## anon-WO0118547.376 (BUD13 homolog) in Drosophila melanogaster [Q9VC60]

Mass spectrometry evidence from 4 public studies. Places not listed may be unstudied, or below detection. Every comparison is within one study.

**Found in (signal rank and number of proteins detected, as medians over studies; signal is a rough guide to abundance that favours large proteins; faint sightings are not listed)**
• prepupa | no. 4300 of 6900 (1 study)

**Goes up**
• Drosophila S2R+ cells | Fl(2)d knockdown vs lacZ control knockdown | 2.1× (n=4)
• Drosophila S2R+ cells | Virilizer knockdown vs lacZ control knockdown | 1.5× (n=4)

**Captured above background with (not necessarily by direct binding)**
• oligo-dT polyA+ RNA pull-downs from Drosophila S2 cells | formaldehyde crosslinked vs non-crosslinked | quantified only in FA (n=3)

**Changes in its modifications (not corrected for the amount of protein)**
• K93 SUMOylation (diGly remnant on lysine) (Q9VC60): ovaries of adult Drosophila melanogaster, Ni-affinity purified and K-GG enriched | 6xHis-SUMO-TR pull-down vs wild-type control pull-down | quantified only in His-SUMO (n=3)